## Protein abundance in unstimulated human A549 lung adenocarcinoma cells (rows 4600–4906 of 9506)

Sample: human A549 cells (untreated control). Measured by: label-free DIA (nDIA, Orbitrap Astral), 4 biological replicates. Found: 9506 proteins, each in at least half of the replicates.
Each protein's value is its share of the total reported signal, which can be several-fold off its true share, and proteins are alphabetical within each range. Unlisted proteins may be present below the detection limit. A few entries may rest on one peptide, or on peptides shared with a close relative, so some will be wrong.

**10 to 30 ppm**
ABCD2
ABHD16A
ACAD8
ADGRE5
AFAP1L2
AGPAT2
AKTIP
ALDH1L2
ALG6
ANK3
ANKRD52
AP1S2
AP1S3
APTX
ARB2A
ARHGAP29
ARID1B
ARSL
ASF1A
ATRAID
AVEN
BCL7B
BDH2
BOLA3
BORCS7
BRD8
C10orf67
C1GALT1
C1orf198
CAMK1
CAMK1D
CANT1
CAPN7
CC2D1B
CCDC134
CDCA8
CDK5RAP1
CDK8
CEACAM5
CEP250
CEP44
CHCHD6
CHM
CIAO3
CIC
CKAP2
CMIP
CNPY3
COG3
COMMD1
COMMD8
CORO7
COX16
CRBN
CRYBG3
CSNK1E
CSRP2
CTTNBP2NL
CTU1
CYP2S1
CYP4F11
CYTH2
D2HGDH
DAGLB
DDX19B
DDX60
DENND4C
DGAT1
DHTKD1
DHX33
DIAPH3
DLGAP4
DMAC2L
DOCK10
DOCK6
DPY19L1
DTNBP1
DUS3L
DVL2
EBAG9
EFR3A
EHMT1
EIF1AD
ELAC1
ELP6
EPHB1
ERCC1
ERCC2
EVL
FAM210A
FARP1
FAT1
FBXL12
FBXO3
FEZ2
FIGNL1
FITM2
FLYWCH1
FNDC3A
FNDC3B
GABARAPL2
GAN
GATC
GDA
GEMIN7
GFM2
GNG4
GOLIM4
GOLPH3L
GPATCH8
GPC6
GRAMD1A
GRB7
GRK2
GRN
GSKIP
H6PD
HEATR5B
HECW2
HIP1
HIRIP3
IGF1R
INIP
INPP4B
INTS10
INTS14
INTS4
INTS5
INTS9
IVNS1ABP
JAK1
JUND
KANK2
KATNA1
KDSR
KIAA1191
KIF16B
KIN
KMT2B
L1RE1
LGALS8
LHPP
LMF2
LRP1
LRRC14
LSR
MAFF
MALT1
MAP7D2
MAPRE3
MAU2
MAZ
MCAT
MCM3AP
ME3
MED10
MGAT1
MICAL3
MLF2
MRPL51
MSRB2
MT-ATP8
MT-CYB
MT-ND2
MTG1
MTHFSD
MTM1
MTMR1
MTMR6
MYO10
MYO5C
NAA30
NAP1L5
NBEAL2
NCAPD3
NCAPG2
NCOA7
NEDD1
NF2
NFKBIB
NGRN
NLRX1
NMNAT1
NOA1
NRDE2
NUDT15
NUDT16L1
OMA1
OPA3
OTUD4
OTULIN
OXSM
PAM16
PARP14
PARVB
PDIK1L
PGK2
PHACTR4
PHF8
PHKG2
PIK3CG
PLIN2
PLSCR1
POLG2
POLR3F
PPCDC
PPP1R12C
PPP4R3B
PRMT7
PRPF39
PRRC2B
PRSS23
PSMG3
PTPRD
PTRH1
PUS7L
QRSL1
RAB23
RAB33B
RAP2C
RAPGEF6
RAPH1
RBM7
RBPJ
REEP3
RIOK1
RIOK2
RIPK2
RNASEH1
RNASEH2B
RNF214
RPS6KA4
RPUSD3
RRP36
RSRC2
RTL8A
RWDD4
SAP130
SEC22A
SETX
SHCBP1
SIRPB1
SKA1
SLC12A9
SLC25A17
SLC25A32
SLC27A5
SLC35A2
SLC39A6
SLC39A7
SLC7A6
SMAD1
SMARCAD1
SNRPB
SPDL1
SPECC1L
SPG7
SREK1
SRFBP1
STK4
SUDS3
SUGP1
SUSD2
SUZ12
TAP2
TBC1D2
TBPL1
TCEAL3
TDP2
TEX2
TEX261
TIMM29
TLE3
TMEM41B
TOM1L2
TOR1B
TP53I11
TRIM3
TRIO
TRMT11
TSEN54
TSSC4
TTI2
UBR2
UEVLD
UQCC3
UQCC6
URM1
USP13
USP28
USP34
USP40
VANGL1
VEZF1
VPS26C
VPS72
WRAP53
XPO4
XXYLT1
ZCCHC9
ZIC2
ZMYM3
ZNF217
ZNF609
ZNG1A
ZNHIT2
ZYG11B